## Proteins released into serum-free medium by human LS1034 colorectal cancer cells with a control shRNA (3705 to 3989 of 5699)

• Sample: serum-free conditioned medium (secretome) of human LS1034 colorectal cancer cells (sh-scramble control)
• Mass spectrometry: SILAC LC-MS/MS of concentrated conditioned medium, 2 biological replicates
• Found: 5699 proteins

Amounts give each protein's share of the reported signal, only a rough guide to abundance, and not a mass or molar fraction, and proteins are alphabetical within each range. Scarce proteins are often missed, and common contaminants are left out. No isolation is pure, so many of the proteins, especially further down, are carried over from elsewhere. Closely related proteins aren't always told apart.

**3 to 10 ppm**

| gene | protein id | name |
| --- | --- | --- |
| ACSS1 | Q9NUB1 | Acetyl-coenzyme A synthetase 2-like, mitochondrial |
| AFTPH | Q6ULP2 | Aftiphilin |
| AKT1S1 | Q96B36 | Proline-rich AKT1 substrate 1 |
| ALDH3A2 | P51648 | Aldehyde dehydrogenase family 3 member A2 |
| ANXA6 | P08133 | Annexin A6 |
| APC | P25054 | Adenomatous polyposis coli protein |
| ASPH | Q12797 | Aspartyl/asparaginyl beta-hydroxylase |
| ATP11C | Q8NB49 | Phospholipid-transporting ATPase IG |
| BUD31 | P41223 | Protein BUD31 homolog |
| C1orf226 | A1L170 | Uncharacterized protein C1orf226 |
| C1RL | Q9NZP8 | Complement C1r subcomponent-like protein |
| C9orf78 | Q9NZ63 | Splicing factor C9orf78 |
| CCDC85C | A6NKD9 | Coiled-coil domain-containing protein 85C |
| CHAF1B | Q13112 | Chromatin assembly factor 1 subunit B |
| CHCHD3 | Q9NX63 | MICOS complex subunit MIC19 |
| CLDN3 | O15551 | Claudin-3 |
| COMMD7 | Q86VX2 | COMM domain-containing protein 7 |
| CRYAB | P02511 | Alpha-crystallin B chain |
| CRYBG3 | Q68DQ2 | Very large A-kinase anchor protein |
| CSF2 | P04141 | Granulocyte-macrophage colony-stimulating factor |
| CSNK1D | P48730 | Casein kinase I isoform delta |
| CTSO | P43234 | Cathepsin O |
| DDX41 | Q9UJV9 | Probable ATP-dependent RNA helicase DDX41 |
| DLAT | P10515 | Dihydrolipoyllysine-residue acetyltransferase component of pyruvate dehydrogenase complex, mitochondrial |
| DOCK8 | Q8NF50 | Dedicator of cytokinesis protein 8 |
| DXO | O77932 | Decapping and exoribonuclease protein |
| EPHA4 | P54764 | Ephrin type-A receptor 4 |
| EPM2AIP1 | Q7L775 | EPM2A-interacting protein 1 |
| FAP | Q12884 | Prolyl endopeptidase FAP |
| FCSK | Q8N0W3 | L-fucose kinase |
| FN3KRP | Q9HA64 | Ketosamine-3-kinase |
| FSD1L | Q9BXM9 | FSD1-like protein |
| GLMN | Q92990 | Glomulin |
| GLYR1 | Q49A26 | Cytokine-like nuclear factor N-PAC |
| GPALPP1 | Q8IXQ4 | GPALPP motifs-containing protein 1 |
| GSTK1 | Q9Y2Q3 | Glutathione S-transferase kappa 1 |
| HMGCL | P35914 | Hydroxymethylglutaryl-CoA lyase, mitochondrial |
| IFT70A/IFT70B | Q86WT1 | Intraflagellar transport protein 70A |
| IMPACT | Q9P2X3 | Protein IMPACT |
| IPO13 | O94829 | Importin-13 |
| JMJD7 | P0C870 | Bifunctional peptidase and (3S)-lysyl hydroxylase JMJD7 |
| KCTD5 | Q9NXV2 | BTB/POZ domain-containing protein KCTD5 |
| MAD1L1 | Q9Y6D9 | Mitotic spindle assembly checkpoint protein MAD1 |
| MICB | Q29980 | MHC class I polypeptide-related sequence B |
| MINDY1 | Q8N5J2 | Ubiquitin carboxyl-terminal hydrolase MINDY-1 |
| MLYCD | O95822 | Malonyl-CoA decarboxylase, mitochondrial |
| MYD88 | Q99836 | Myeloid differentiation primary response protein MyD88 |
| MYO9B | Q13459 | Unconventional myosin-IXb |
| NKAP | Q8N5F7 | NF-kappa-B-activating protein |
| NME3 | Q13232 | Nucleoside diphosphate kinase 3 |
| NSD1 | Q96L73 | Histone-lysine N-methyltransferase, H3 lysine-36 specific |
| NTAQ1 | Q96HA8 | Protein N-terminal glutamine amidohydrolase |
| PAN3 | Q58A45 | PAN2-PAN3 deadenylation complex subunit PAN3 |
| PANK4 | Q9NVE7 | 4'-phosphopantetheine phosphatase |
| PARP10 | Q53GL7 | Protein mono-ADP-ribosyltransferase PARP10 |
| PDE4DIP | Q5VU43 | Myomegalin |
| PLEKHG2 | Q9H7P9 | Pleckstrin homology domain-containing family G member 2 |
| PRC1 | O43663 | Protein regulator of cytokinesis 1 |
| PRKAA1 | Q13131 | 5'-AMP-activated protein kinase catalytic subunit alpha-1 |
| RBFOX2 | O43251 | RNA binding protein fox-1 homolog 2 |
| RBM42 | Q9BTD8 | RNA-binding protein 42 |
| RERE | Q9P2R6 | Arginine-glutamic acid dipeptide repeats protein |
| RHOG | P84095 | Rho-related GTP-binding protein RhoG |
| RNF214 | Q8ND24 | RING finger protein 214 |
| RPL13 | P26373 | Large ribosomal subunit protein eL13 |
| RPL28 | P46779 | Large ribosomal subunit protein eL28 |
| RPL37A | P61513 | Large ribosomal subunit protein eL43 |
| RPS10 | P46783 | Small ribosomal subunit protein eS10 |
| SDE2 | Q6IQ49 | Splicing regulator SDE2 |
| SEMG1 | P04279 | Semenogelin-1 |
| SERPINA12 | Q8IW75 | Serpin A12 |
| SERPING1 | P05155 | Plasma protease C1 inhibitor |
| SETDB1 | Q15047 | Histone-lysine N-methyltransferase SETDB1 |
| SIRT7 | Q9NRC8 | NAD-dependent protein deacetylase sirtuin-7 |
| SMARCA2 | P51531 | SWI/SNF-related matrix-associated actin-dependent regulator of chromatin subfamily A member 2 |
| SMARCB1 | Q12824 | SWI/SNF-related matrix-associated actin-dependent regulator of chromatin subfamily B member 1 |
| SRGAP1 | Q7Z6B7 | SLIT-ROBO Rho GTPase-activating protein 1 |
| SUPV3L1 | Q8IYB8 | ATP-dependent RNA helicase SUPV3L1, mitochondrial |
| TAOK1 | Q7L7X3 | Serine/threonine-protein kinase TAO1 |
| TCAF1 | Q9Y4C2 | TRPM8 channel-associated factor 1 |
| TMED10 | P49755 | Transmembrane emp24 domain-containing protein 10 |
| TMED4 | Q7Z7H5 | Transmembrane emp24 domain-containing protein 4 |
| TMEM131 | Q92545 | Transmembrane protein 131 |
| TMSB4X/TMSB10 | P62328 | Thymosin beta-4 |
| TNFRSF14 | Q92956 | Tumor necrosis factor receptor superfamily member 14 |
| TRAF2 | Q12933 | TNF receptor-associated factor 2 |
| TRAFD1 | O14545 | TRAF-type zinc finger domain-containing protein 1 |
| TRIP4 | Q15650 | Activating signal cointegrator 1 |
| TRMT5 | Q32P41 | tRNA (guanine(37)-N(1))-methyltransferase |
| TYRO3 | Q06418 | Tyrosine-protein kinase receptor TYRO3 |
| UBA5 | Q9GZZ9 | Ubiquitin-like modifier-activating enzyme 5 |
| UBE2G2 | P60604 | Ubiquitin-conjugating enzyme E2 G2 |
| VAMP3/VAMP2 | Q15836 | Vesicle-associated membrane protein 3 |
| VIPR1 | P32241 | Vasoactive intestinal polypeptide receptor 1 |
| YIPF5 | Q969M3 | Protein YIPF5 |
| ZC3H14 | Q6PJT7 | Zinc finger CCCH domain-containing protein 14 |
| ZNF622 | Q969S3 | Cytoplasmic 60S subunit biogenesis factor ZNF622 |

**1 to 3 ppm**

| gene | protein id | protein name |
| --- | --- | --- |
| ABCF2 | Q9UG63 | ATP-binding cassette sub-family F member 2 |
| ACTL8 | Q9H568 | Actin-like protein 8 |
| AFAP1 | Q8N556 | Actin filament-associated protein 1 |
| AKAP8 | O43823 | A-kinase anchor protein 8 |
| ANAPC10 | Q9UM13 | Anaphase-promoting complex subunit 10 |
| ANKRD28 | O15084 | Serine/threonine-protein phosphatase 6 regulatory ankyrin repeat subunit A |
| ANKRD46 | Q86W74 | Ankyrin repeat domain-containing protein 46 |
| ARFGEF1 | Q9Y6D6 | Brefeldin A-inhibited guanine nucleotide-exchange protein 1 |
| ARID3A | Q99856 | AT-rich interactive domain-containing protein 3A |
| ASAP1 | Q9ULH1 | Arf-GAP with SH3 domain, ANK repeat and PH domain-containing protein 1 |
| ASCC1 | Q8N9N2 | Activating signal cointegrator 1 complex subunit 1 |
| ATL2 | Q8NHH9 | Atlastin-2 |
| ATRIP | Q8WXE1 | ATR-interacting protein |
| ATRX | P46100 | Transcriptional regulator ATRX |
| BACC1 | Q8IXM2 | BPTF-associated chromatin complex component 1 |
| BBLN | Q9BUW7 | Bublin coiled-coil protein |
| BLOC1S1 | P78537 | Biogenesis of lysosome-related organelles complex 1 subunit 1 |
| BORCS6 | Q96GS4 | BLOC-1-related complex subunit 6 |
| BPTF | Q12830 | Nucleosome-remodeling factor subunit BPTF |
| BUB1B | O60566 | Mitotic checkpoint serine/threonine-protein kinase BUB1 beta |
| C18orf21 | Q32NC0 | UPF0711 protein C18orf21 |
| CACHD1 | Q5VU97 | VWFA and cache domain-containing protein 1 |
| CAPN5 | O15484 | Calpain-5 |
| CARD8 | Q9Y2G2 | Caspase recruitment domain-containing protein 8 |
| CBLL1 | Q75N03 | E3 ubiquitin-protein ligase Hakai |
| CBR3 | O75828 | Carbonyl reductase [NADPH] 3 |
| CCN3 | P48745 | CCN family member 3 |
| CCNC | P24863 | Cyclin-C |
| CCNE1 | P24864 | G1/S-specific cyclin-E1 |
| CCNH | P51946 | Cyclin-H |
| CDC123 | O75794 | Translation initiation factor eIF2 assembly protein |
| CDC42BPB | Q9Y5S2 | Serine/threonine-protein kinase MRCK beta |
| CDC42EP4 | Q9H3Q1 | Cdc42 effector protein 4 |
| CDK5RAP2 | Q96SN8 | CDK5 regulatory subunit-associated protein 2 |
| CEP131 | Q9UPN4 | Centrosomal protein of 131 kDa |
| CEP170B | Q9Y4F5 | Centrosomal protein of 170 kDa protein B |
| CGGBP1 | Q9UFW8 | CGG triplet repeat-binding protein 1 |
| CLTCL1 | P53675 | Clathrin heavy chain 2 |
| CMC1 | Q7Z7K0 | COX assembly mitochondrial protein homolog |
| CNOT10 | Q9H9A5 | CCR4-NOT transcription complex subunit 10 |
| COA4 | Q9NYJ1 | Cytochrome c oxidase assembly factor 4 homolog, mitochondrial |
| COBL | O75128 | Protein cordon-bleu |
| COG1 | Q8WTW3 | Conserved oligomeric Golgi complex subunit 1 |
| COG2 | Q14746 | Conserved oligomeric Golgi complex subunit 2 |
| CTNNBIP1 | Q9NSA3 | Beta-catenin-interacting protein 1 |
| CXorf38 | Q8TB03 | Uncharacterized protein CXorf38 |
| CYP20A1 | Q6UW02 | Cytochrome P450 20A1 |
| DAB2 | P98082 | Disabled homolog 2 |
| DBN1 | Q16643 | Drebrin |
| DDI2 | Q5TDH0 | Protein DDI1 homolog 2 |
| DHX38 | Q92620 | Pre-mRNA-splicing factor ATP-dependent RNA helicase PRP16 |
| DNMBP | Q6XZF7 | Dynamin-binding protein |
| DOCK1 | Q14185 | Dedicator of cytokinesis protein 1 |
| DOCK9 | Q9BZ29 | Dedicator of cytokinesis protein 9 |
| DYNC1LI2 | O43237 | Cytoplasmic dynein 1 light intermediate chain 2 |
| DYNLT1 | P63172 | Dynein light chain Tctex-type 1 |
| ECI2 | O75521 | Enoyl-CoA delta isomerase 2 |
| EEFSEC | P57772 | Selenocysteine-specific elongation factor |
| EFCAB14 | O75071 | EF-hand calcium-binding domain-containing protein 14 |
| EGF | P01133 | Pro-epidermal growth factor |
| EIF2D | P41214 | Eukaryotic translation initiation factor 2D |
| EIF4E2 | O60573 | Eukaryotic translation initiation factor 4E type 2 |
| ELOA | Q14241 | Elongin-A |
| ENPP4 | Q9Y6X5 | Bis(5'-adenosyl)-triphosphatase ENPP4 |
| ERCC1 | P07992 | DNA excision repair protein ERCC-1 |
| EXOC7 | Q9UPT5 | Exocyst complex component 7 |
| F1N455 | F1N455 |  |
| FAM114A2 | Q9NRY5 | Protein FAM114A2 |
| FAM171A1 | Q5VUB5 | Protein FAM171A1 |
| FANCD2 | Q9BXW9 | Fanconi anemia group D2 protein |
| FARP1 | Q9Y4F1 | FERM, ARHGEF and pleckstrin domain-containing protein 1 |
| FDX2 | Q6P4F2 | Ferredoxin-2, mitochondrial |
| FPGT | O14772 | Fucose-1-phosphate guanylyltransferase |
| FZD2/FZD7 | Q14332 | Frizzled-2 |
| GBP2 | P32456 | Guanylate-binding protein 2 |
| GDF11 | O95390 | Growth/differentiation factor 11 |
| GGA2 | Q9UJY4 | ADP-ribosylation factor-binding protein GGA2 |
| GSE1 | Q14687 | Genetic suppressor element 1 |
| HAGHL | Q6PII5 | Hydroxyacylglutathione hydrolase-like protein |
| HECTD1 | Q9ULT8 | E3 ubiquitin-protein ligase HECTD1 |
| HOXA10 | P31260 | Homeobox protein Hox-A10 |
| HSD17B10 | Q99714 | 3-hydroxyacyl-CoA dehydrogenase type-2 |
| HYPK | Q9NX55 | Huntingtin-interacting protein K |
| IFT27 | Q9BW83 | Intraflagellar transport protein 27 homolog |
| IFT74 | Q96LB3 | Intraflagellar transport protein 74 homolog |
| IVD | P26440 | Isovaleryl-CoA dehydrogenase, mitochondrial |
| IVNS1ABP | Q9Y6Y0 | Influenza virus NS1A-binding protein |
| JMJD1C | Q15652 | Probable JmjC domain-containing histone demethylation protein 2C |
| JMJD6 | Q6NYC1 | Bifunctional arginine demethylase and lysyl-hydroxylase JMJD6 |
| KANK1 | Q14678 | KN motif and ankyrin repeat domain-containing protein 1 |
| KATNB1 | Q9BVA0 | Katanin p80 WD40 repeat-containing subunit B1 |
| KIF13B | Q9NQT8 | Kinesin-like protein KIF13B |
| KIF16B | Q96L93 | Kinesin-like protein KIF16B |
| KIN | O60870 | DNA/RNA-binding protein KIN17 |
| LRP10 | Q7Z4F1 | Low-density lipoprotein receptor-related protein 10 |
| LRRC1 | Q9BTT6 | Leucine-rich repeat-containing protein 1 |
| MAP2 | P11137 | Microtubule-associated protein 2 |
| ME3 | Q16798 | NADP-dependent malic enzyme, mitochondrial |
| MED4 | Q9NPJ6 | Mediator of RNA polymerase II transcription subunit 4 |
| METTL3 | Q86U44 | N(6)-adenosine-methyltransferase catalytic subunit METTL3 |
| MFF | Q9GZY8 | Mitochondrial fission factor |
| MGAT4B | Q9UQ53 | Alpha-1,3-mannosyl-glycoprotein 4-beta-N-acetylglucosaminyltransferase B |
| MIDEAS | Q6PJG2 | Mitotic deacetylase-associated SANT domain protein |
| MLLT1 | Q03111 | Protein ENL |
| MLLT3 | P42568 | Protein AF-9 |
| MPHOSPH8 | Q99549 | M-phase phosphoprotein 8 |
| MPST | P25325 | 3-mercaptopyruvate sulfurtransferase |
| MRPL48 | Q96GC5 | Large ribosomal subunit protein mL48 |
| MTCL1 | Q9Y4B5 | Microtubule cross-linking factor 1 |
| MYO18A | Q92614 | Unconventional myosin-XVIIIa |
| NAT2 | P11245 | Arylamine N-acetyltransferase 2 |
| NBAS | A2RRP1 | NBAS subunit of NRZ tethering complex |
| NBEAL2 | Q6ZNJ1 | Neurobeachin-like protein 2 |
| NCOA2 | Q15596 | Nuclear receptor coactivator 2 |
| NDC80 | O14777 | Kinetochore protein NDC80 homolog |
| NGLY1 | Q96IV0 | Peptide-N(4)-(N-acetyl-beta-glucosaminyl)asparagine amidase |
| NHSL1 | Q5SYE7 | NHS-like protein 1 |
| NMD3 | Q96D46 | 60S ribosomal export protein NMD3 |
| NOL10 | Q9BSC4 | Nucleolar protein 10 |
| PBXIP1 | Q96AQ6 | Pre-B-cell leukemia transcription factor-interacting protein 1 |
| PEX7 | O00628 | Peroxisomal targeting signal 2 receptor |
| PHLDA1 | Q8WV24 | Pleckstrin homology-like domain family A member 1 |
| PIP4P1 | Q86T03 | Type 1 phosphatidylinositol 4,5-bisphosphate 4-phosphatase |
| PITRM1 | Q5JRX3 | Presequence protease, mitochondrial |
| PIWIL3 | Q7Z3Z3 | Piwi-like protein 3 |
| POLD1 | P28340 | DNA polymerase delta catalytic subunit |
| POLR3D | P05423 | DNA-directed RNA polymerase III subunit RPC4 |
| POP7 | O75817 | Ribonuclease P protein subunit p20 |
| PPM1F | P49593 | Protein phosphatase 1F |
| PPP1R13L | Q8WUF5 | RelA-associated inhibitor |
| PPP1R21 | Q6ZMI0 | Protein phosphatase 1 regulatory subunit 21 |
| PRP4K | Q13523 | Serine/threonine-protein kinase PRP4 homolog |
| PRPF40A | O75400 | Pre-mRNA-processing factor 40 homolog A |
| PRPSAP2 | O60256 | Phosphoribosyl pyrophosphate synthase-associated protein 2 |
| PSME3IP1 | Q9GZU8 | PSME3-interacting protein |
| PTPRA | P18433 | Receptor-type tyrosine-protein phosphatase alpha |
| PUS3 | Q9BZE2 | tRNA pseudouridine(38/39) synthase |
| PUS7L | Q9H0K6 | Pseudouridylate synthase PUS7L |
| QSER1 | Q2KHR3 | Glutamine and serine-rich protein 1 |
| RB1 | P06400 | Retinoblastoma-associated protein |
| RBM23 | Q86U06 | Probable RNA-binding protein 23 |
| RBM33 | Q96EV2 | RNA-binding protein 33 |
| RFK | Q969G6 | Riboflavin kinase |
| RPAP2 | Q8IXW5 | Putative RNA polymerase II subunit B1 CTD phosphatase RPAP2 |
| RPL13A/RPL13AP3 | P40429 | Large ribosomal subunit protein uL13 |
| RPL15 | P61313 | Large ribosomal subunit protein eL15 |
| SEC61B | P60468 | Protein transport protein Sec61 subunit beta |
| SEMA6B | Q9H3T3 | Semaphorin-6B |
| SH2D4A | Q9H788 | SH2 domain-containing protein 4A |
| SKIC3 | Q6PGP7 | Superkiller complex protein 3 |
| SNX3 | O60493 | Sorting nexin-3 |
| SOX9 | P48436 | Transcription factor SOX-9 |
| SP3 | Q02447 | Transcription factor Sp3 |
| SPAG7 | O75391 | Sperm-associated antigen 7 |
| SPG21 | Q9NZD8 | Maspardin |
| SRSF5 | Q13243 | Serine/arginine-rich splicing factor 5 |
| SSU72 | Q9NP77 | RNA polymerase II subunit A C-terminal domain phosphatase SSU72 |
| SUGP1 | Q8IWZ8 | SURP and G-patch domain-containing protein 1 |
| SULF2 | Q8IWU5 | Extracellular sulfatase Sulf-2 |
| SVIP | Q8NHG7 | Small VCP/p97-interacting protein |
| SYF2 | O95926 | Pre-mRNA-splicing factor SYF2 |
| SYTL2 | Q9HCH5 | Synaptotagmin-like protein 2 |
| TBC1D20 | Q96BZ9 | TBC1 domain family member 20 |
| TGFB1 | P01137 | Transforming growth factor beta-1 proprotein |
| TGFBR2 | P37173 | TGF-beta receptor type-2 |
| THOC6 | Q86W42 | THO complex subunit 6 |
| TMA16 | Q96EY4 | Translation machinery-associated protein 16 |
| TNRC6A | Q8NDV7 | Trinucleotide repeat-containing gene 6A protein |
| TNS3 | Q68CZ2 | Tensin-3 |
| TRMT1 | Q9NXH9 | tRNA (guanine(26)-N(2))-dimethyltransferase |
| TUBG1/TUBG2 | P23258 | Tubulin gamma-1 chain |
| TVP23C/TVP23B | Q96ET8 | Golgi apparatus membrane protein TVP23 homolog C |
| UBE2J1 | Q9Y385 | Ubiquitin-conjugating enzyme E2 J1 |
| UBE2Z | Q9H832 | Ubiquitin-conjugating enzyme E2 Z |
| UFSP2 | Q9NUQ7 | Ufm1-specific protease 2 |
| UIMC1 | Q96RL1 | BRCA1-A complex subunit RAP80 |
| UPF3B | Q9BZI7 | Regulator of nonsense transcripts 3B |
| UQCC4 | Q4G0I0 | Ubiquinol-cytochrome c reductase complex assembly factor 4 |
| VPS13C | Q709C8 | Intermembrane lipid transfer protein VPS13C |
| VPS37C | A5D8V6 | Vacuolar protein sorting-associated protein 37C |
| WDR47 | O94967 | WD repeat-containing protein 47 |
| WFDC2 | Q14508 | WAP four-disulfide core domain protein 2 |
| ZFC3H1 | O60293 | Zinc finger C3H1 domain-containing protein |
| ZFYVE26 | Q68DK2 | Zinc finger FYVE domain-containing protein 26 |
| ZMAT2 | Q96NC0 | Zinc finger matrin-type protein 2 |
| ZNF143 | P52747 | Zinc finger protein 143 |
| ZNF416 | Q9BWM5 | Zinc finger protein 416 |
| ZWILCH | Q9H900 | Protein zwilch homolog |